Title: Proteins of the lipoprotein-depleted (albumin) fraction of postprandial mouse serum (rows 1–189 of 569)

After chylomicrons, VLDL, LDL and HDL had been floated off by sequential density ultracentrifugation, the dense remainder of the serum was kept as an albumin fraction. The serum came from male C57BL/6 mice on a high-fat diet that were gavaged with cream after a fast. Serum albumin is the main carrier of unesterified fatty acids in blood. The study tested it as a possible carrier of FAHFA lipids.

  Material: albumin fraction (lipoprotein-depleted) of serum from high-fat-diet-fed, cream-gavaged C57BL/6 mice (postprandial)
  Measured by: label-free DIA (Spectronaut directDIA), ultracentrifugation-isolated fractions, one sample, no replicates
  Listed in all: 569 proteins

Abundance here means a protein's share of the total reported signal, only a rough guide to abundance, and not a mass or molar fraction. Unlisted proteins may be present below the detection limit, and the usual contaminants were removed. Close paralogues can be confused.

1. Alb, Albumin | 450000 ppm
2. Serpina1a, Alpha-1-antitrypsin 1-1 | 55000 ppm
3. Ttr, Transthyretin | 39000 ppm
4. Apoa1, Apolipoprotein A-I | 36000 ppm
5. Tf, Serotransferrin | 26000 ppm
6. Hpx, Hemopexin | 25000 ppm
7. Igkv4-58, Immunoglobulin kappa variable 4-58 | 22000 ppm
8. Serpina3k, Serine protease inhibitor A3K | 19000 ppm
9. Mug1, Murinoglobulin-1 | 18000 ppm
10. Serpina1b, Alpha-1-antitrypsin 1-2 | 17000 ppm
11. Cfb, Complement factor B | 17000 ppm
12. Kng1, Kininogen-1 | 14000 ppm
13. Itih4, Inter alpha-trypsin inhibitor, heavy chain 4 | 13000 ppm
14. Ces1c, Carboxylesterase 1C | 13000 ppm
15. Hbb-bs, Beta-globin | 12000 ppm
16. Serpina1d, Alpha-1-antitrypsin 1-4 | 11000 ppm
17. Ighg3, Ig gamma-3 chain C region | 11000 ppm
18. Ighg2b, Immunoglobulin heavy constant gamma 2B | 9700 ppm
19. Apoh, Beta-2-glycoprotein 1 | 9500 ppm
20. F2, Prothrombin | 8300 ppm
21. Gc, Vitamin D-binding protein | 7700 ppm
22. Serpinc1, Antithrombin-III | 7200 ppm
23. Hrg, Histidine-rich glycoprotein | 6000 ppm
24. C3, Complement C3 | 6000 ppm
25. Igkv6-23, Immunoglobulin kappa variable 6-23 | 6000 ppm
26. Pzp, Pregnancy zone protein | 5400 ppm
27. Plg, Plasminogen | 5300 ppm
28. Apoa4, Apolipoprotein A-IV | 4400 ppm
29. Cfh, Complement factor H | 4200 ppm
30. Ighg2c, Immunoglobulin heavy constant gamma 2C | 4000 ppm
31. Hp, Haptoglobin | 3600 ppm
32. Rbp4, Retinol-binding protein 4 | 3500 ppm
33. Gsn, Gelsolin | 3300 ppm
34. Ppbp, Chemokine subfamily B Cys-X-Cys | 3000 ppm
35. Clu, Clusterin | 2900 ppm
36. Serpina3m, Serine protease inhibitor A3M | 2600 ppm
37. Ighg1, Ig gamma-1 chain C region, membrane-bound form | 2600 ppm
38. Serpinf2, Alpha-2-antiplasmin | 2500 ppm
39. Cp, Ceruloplasmin | 2500 ppm
40. Afm, Afamin | 2500 ppm
41. Serpina6, Corticosteroid-binding globulin | 2300 ppm
42. Fetub, Fetuin-B | 2200 ppm
43. H2-Q10, H-2 class I histocompatibility antigen, Q10 alpha chain | 2200 ppm
44. Selenop, Selenoprotein P | 1700 ppm
45. H2-Q8, H-2 class I histocompatibility antigen, Q8 alpha chain | 1700 ppm
46. Cfi, Complement factor I | 1700 ppm
47. Itih2, Inter-alpha-trypsin inhibitor heavy chain H2 | 1700 ppm
48. Gpld1, Phosphatidylinositol-glycan-specific phospholipase D | 1700 ppm
49. Cpn2, Carboxypeptidase N subunit 2 | 1600 ppm
50. Itih1, Inter-alpha-trypsin inhibitor heavy chain H1 | 1600 ppm
51. Serpina3n, Serine protease inhibitor A3N | 1600 ppm
52. Pf4, Platelet factor 4 | 1600 ppm
53. Apoc1, Apolipoprotein C-I | 1500 ppm
54. Hba, Hemoglobin subunit alpha | 1400 ppm
55. Egfr, Epidermal growth factor receptor | 1400 ppm
56. Inhca, Inhibitor of carbonic anhydrase | 1300 ppm
57. Vtn, Vitronectin | 1200 ppm
58. Klkb1, Plasma kallikrein | 1200 ppm
59. C4b, Complement C4-B | 1200 ppm
60. Orm1, Alpha-1-acid glycoprotein 1 | 1100 ppm
61. Igkv8-28, Immunoglobulin kappa variable 8-28 | 1000 ppm
62. Azgp1, Zinc-alpha-2-glycoprotein | 990 ppm
63. Il1rap, Interleukin-1 receptor accessory protein | 980 ppm
64. Ighm, Immunoglobulin heavy constant mu | 980 ppm
65. Serpind1, Heparin cofactor 2 | 910 ppm
66. Igha, Immunoglobulin heavy constant alpha | 910 ppm
67. Ighv1-82, Immunoglobulin heavy variable 1-82 | 910 ppm
68. Mup10, Major urinary protein 10 | 910 ppm
69. Serping1, Plasma protease C1 inhibitor | 900 ppm
70. P01647, Ig kappa chain V-V region HP 124E1 | 890 ppm
71. Serpina10, Protein Z-dependent protease inhibitor | 890 ppm
72. Lum, Lumican | 860 ppm
73. Igkv5-39, Immunoglobulin kappa variable 5-39 | 760 ppm
74. F12, Coagulation factor XII | 720 ppm
75. Fga, Fibrinogen alpha chain | 720 ppm
76. Cpn1, Carboxypeptidase N catalytic chain | 710 ppm
77. Igkv1-122, Immunoglobulin kappa chain variable 1-122 | 700 ppm
78. Agt, Angiotensinogen | 690 ppm
79. Thbs1, Thrombospondin-1 | 680 ppm
80. Cfd, Complement factor D | 670 ppm
81. Serpina1e, Alpha-1-antitrypsin 1-5 | 620 ppm
82. Qsox1, Sulfhydryl oxidase 1 | 620 ppm
83. Cfhr2, Complement factor H-related 2 | 610 ppm
84. Itih3, Inter-alpha-trypsin inhibitor heavy chain H3 | 600 ppm
85. C7, Complement component C7 | 570 ppm
86. Kng2, HMW kininogen-II | 560 ppm
87. P01671, Ig kappa chain V-III region PC 7175 | 560 ppm
88. C4bpa, C4b-binding protein | 540 ppm
89. C9, Complement component C9 | 540 ppm
90. Mbl1, Mannose-binding protein A | 540 ppm
91. Acta1, Actin, alpha skeletal muscle | 530 ppm
92. C5, Complement C5 | 510 ppm
93. Ahsg, Alpha-2-HS-glycoprotein | 510 ppm
94. Igkv6-15, Immunoglobulin kappa variable 6-15 | 500 ppm
95. B2m, Beta-2-microglobulin | 500 ppm
96. Saa4, Serum amyloid A-4 protein | 460 ppm
97. Ighv1-34, Immunoglobulin heavy variable 1-34 | 450 ppm
98. Apoa2, Apolipoprotein A-II | 450 ppm
99. Gpx3, Glutathione peroxidase 3 | 440 ppm
100. Gp5, Platelet glycoprotein V | 410 ppm
101. Pglyrp2, N-acetylmuramoyl-L-alanine amidase | 410 ppm
102. P06330, Ig heavy chain V region AC38 205.12 | 410 ppm
103. Cfhr4, Complement factor H-related 4 | 390 ppm
104. Lrg1, Leucine-rich HEV glycoprotein | 380 ppm
105. Ighv1-81, Immunoglobulin heavy variable 1-81 | 370 ppm
106. Lifr, Leukemia inhibitory factor receptor | 370 ppm
107. Adipoq, Adiponectin | 370 ppm
108. Igkv1-135, Immunoglobulin kappa variable 1-135 | 340 ppm
109. Igkv2-137, Immunoglobulin kappa chain variable 2-137 | 320 ppm
110. Fn1, Fibronectin | 310 ppm
111. F10, Coagulation factor X | 310 ppm
112. Hgfac, Hepatocyte growth factor activator serine protease | 310 ppm
113. F13b, Coagulation factor XIII B chain | 300 ppm
114. Igfals, Insulin-like growth factor-binding protein complex acid labile subunit | 290 ppm
115. Cfp, Properdin | 290 ppm
116. P18526, Ig heavy chain V region 345 | 290 ppm
117. C6, Complement component C6 | 280 ppm
118. Pltp, Phospholipid transfer protein | 280 ppm
119. Ighv14-2, Immunoglobulin heavy variable 14-2 | 280 ppm
120. Serpina7, Thyroxine-binding globulin | 270 ppm
121. Ighv2-6, Immunoglobulin heavy variable 2-6 | 270 ppm
122. Spp2, Secreted phosphoprotein 24 | 270 ppm
123. AI182371, Expressed sequence AI182371 | 270 ppm
124. Actb/Actg1, Actin, cytoplasmic 1 | 260 ppm
125. Cpb2, Carboxypeptidase B2 | 260 ppm
126. Ca2, Carbonic anhydrase 2 | 260 ppm
127. Mbl2, Mannose-binding protein C | 250 ppm
128. Hbb-b2, Hemoglobin subunit beta-2 | 250 ppm
129. C8a, Complement component C8 alpha chain | 250 ppm
130. Ighv5-9-1, Immunoglobulin heavy variable 5-9-1 | 240 ppm
131. Mup3, Major urinary protein 3 | 220 ppm
132. C1s1, Complement C1s-1 subcomponent | 210 ppm
133. Lcat, Phosphatidylcholine-sterol acyltransferase | 200 ppm
134. Proc, Vitamin K-dependent protein C | 200 ppm
135. Iglc1, Ig lambda-1 chain C region | 200 ppm
136. Sod3, Extracellular superoxide dismutase [Cu-Zn] | 190 ppm
137. Igkv5-48, Immunoglobulin kappa variable 5-48 | 190 ppm
138. Ambp, Protein AMBP | 190 ppm
139. P18528, Ig heavy chain V region 6.96 | 190 ppm
140. Igkv6-20, Immunoglobulin kappa variable 6-20 | 190 ppm
141. C8b, Complement component C8 beta chain | 180 ppm
142. Masp2, Mannan-binding lectin serine protease 2 | 180 ppm
143. C2, Complement C2 | 180 ppm
144. Tcn2, Transcobalamin-2 | 170 ppm
145. Ighv5-17, Immunoglobulin heavy variable 5-17 | 170 ppm
146. Igkv3-7, Immunoglobulin kappa variable 3-7 | 170 ppm
147. Ces1b, Carboxylic ester hydrolase | 170 ppm
148. F5, Coagulation factor V | 160 ppm
149. Btd, Biotinidase | 160 ppm
150. Ighv6-3, Immunoglobulin heavy variable 6-3 | 160 ppm
151. Ighv1-85, Immunoglobulin heavy variable 1-85 | 160 ppm
152. Mgam, Maltase-glucoamylase | 160 ppm
153. Csf1r, Macrophage colony-stimulating factor 1 receptor | 160 ppm
154. Igkc, Immunoglobulin kappa constant | 160 ppm
155. Vwf, von Willebrand factor | 160 ppm
156. Ighv10-1, Immunoglobulin heavy variable 10-1 | 150 ppm
157. Apod, Apolipoprotein D | 150 ppm
158. Lbp, Lipopolysaccharide-binding protein | 150 ppm
159. Crp, C-reactive protein | 150 ppm
160. Mmp2, 72 kDa type IV collagenase | 150 ppm
161. Ighv1-69, Immunoglobulin heavy variable 1-69 | 150 ppm
162. F9, Coagulation factor IX | 150 ppm
163. Mup7, Major urinary protein 7 | 150 ppm
164. Ighv5-16, Immunoglobulin heavy variable 5-16 | 150 ppm
165. Gp1ba, Platelet glycoprotein Ib alpha chain | 140 ppm
166. Mup8, Major urinary protein 8 | 140 ppm
167. P01668, Ig kappa chain V-III region PC 7210 | 140 ppm
168. Serpinf1, Pigment epithelium-derived factor | 140 ppm
169. Ighv9-3, Immunoglobulin heavy variable V9-3 | 130 ppm
170. P01662, Ig kappa chain V-III region ABPC 22/PC 9245 | 130 ppm
171. C8g, Complement component C8 gamma chain | 130 ppm
172. Amy1, Alpha-amylase 1 | 130 ppm
173. Cst6, Cystatin E/M | 120 ppm
174. Cpq, Carboxypeptidase Q | 120 ppm
175. Pla2g7, Platelet-activating factor acetylhydrolase | 120 ppm
176. Ifnar2, Interferon alpha/beta receptor 2 | 110 ppm
177. Ighv1-62-2, Immunoglobulin heavy variable 1-62-2 | 110 ppm
178. Fcn1, Ficolin-1 | 110 ppm
179. Pros1, Vitamin K-dependent protein S | 110 ppm
180. Apom, Apolipoprotein M | 110 ppm
181. Serpine2, Glia-derived nexin | 110 ppm
182. P03977, Ig kappa chain V-III region 50S10.1 | 110 ppm
183. Ighv1-12, Immunoglobulin heavy variable V1-12 | 100 ppm
184. Igkv12-46, Immunoglobulin kappa variable 12-46 | 100 ppm
185. Aldob, Fructose-bisphosphate aldolase B | 100 ppm
186. Fbln1, Fibulin-1 | 100 ppm
187. Igkv13-84, Immunoglobulin kappa chain variable 13-84 | 100 ppm
188. Pi16, Peptidase inhibitor 16 | 99 ppm
189. Ighv1-78, Immunoglobulin heavy variable 1-78 | 98 ppm

Albumin heads a list of classic plasma proteins: alpha-1-antitrypsins, transthyretin, transferrin, hemopexin, complement factors and immunoglobulins. Apolipoprotein A-I is still detected at a few percent, consistent with lipid-poor apoA-I or incomplete flotation of HDL.